LDL receptor knockout versus wild-type peritoneal macrophages from mice on normal diet: lipidome

Mice lacking the LDL receptor have raised plasma LDL cholesterol even on a normal diet, because the liver takes up LDL poorly. Male knockout and wild-type mice were kept on a normal diet for twelve weeks, and thioglycollate-elicited peritoneal macrophages were harvested and analysed immediately. A targeted panel covered cholesteryl esters, fatty acids, eicosanoids, sterols and phospholipids.

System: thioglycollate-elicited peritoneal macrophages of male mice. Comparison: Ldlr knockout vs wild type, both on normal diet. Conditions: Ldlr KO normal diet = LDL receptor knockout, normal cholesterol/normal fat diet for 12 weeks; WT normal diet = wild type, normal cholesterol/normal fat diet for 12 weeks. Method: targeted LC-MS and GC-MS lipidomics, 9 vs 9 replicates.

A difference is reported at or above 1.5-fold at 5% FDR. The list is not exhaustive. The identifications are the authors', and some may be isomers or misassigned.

Of 264 compounds compared, 35 were higher and none lower in “Ldlr KO normal diet” than in “WT normal diet”.

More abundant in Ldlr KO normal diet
CE 20:4: 13x, 9/9 agree; 15-Deoxy-delta-12,14-PGJ2: 13x, 9/9 agree; CE 22:6: 12x, 9/9 agree; CE 18:2: 9x, 9/9 agree; CE 16:2: 7.5x, 9/9 agree; CE 18:1: 6.4x, 9/9 agree; CE 20:2: 5.7x, 9/9 agree; CE 22:1: 5.7x, 9/9 agree; CE 14:0: 5.7x, 8/8 agree; CE 16:1: 5.2x, 9/9 agree; CE 20:1: 4.9x, 9/9 agree; CE 18:0: 4.2x, 9/9 agree; CE 16:0: 3.1x, 9/9 agree; CE 20:0: 3.1x, 9/9 agree; PGE2: 2.5x, 9/9 agree; EPA: 2.3x, 9/9 agree; 24S-Hydroxycholesterol: 2.3x, 5/5 agree.
Palmitoleic acid: 1.9x, 9/9 agree; Cer 18:0;O2/20:0: 1.9x, 9/9 agree; FA 22:5: 1.9x, 9/9 agree; FA 20:3: 1.8x, 9/9 agree; DHA: 1.8x, 9/9 agree; 7alpha-Hydroxycholesterol: 1.8x, 9/9 agree; Behenic acid: 1.8x, 9/9 agree; FA 22:3: 1.8x, 9/9 agree; Adrenic acid: 1.8x, 9/9 agree; PGD2: 1.7x, 9/9 agree; Dihomo-gamma-linolenic acid: 1.7x, 9/9 agree; alpha-Linolenic acid: 1.7x, 9/9 agree; Tricosanoic acid: 1.6x, 9/9 agree; Lignoceric acid: 1.6x, 9/9 agree; 12-HETE: 1.6x, 8/9 agree; FA 22:2: 1.6x, 9/9 agree; FA 24:1: 1.5x, 9/9 agree.
gamma-Linolenic acid: 1.5x, 9/9 agree.

Cholesteryl esters across a wide range of chain lengths are higher in knockout macrophages, from about 3-fold for CE 16:0 to about 13-fold for CE 20:4. This points to cholesterol loading even without a dietary challenge. 15-Deoxy-delta-12,14-PGJ2 and several long-chain polyunsaturated fatty acids also rise.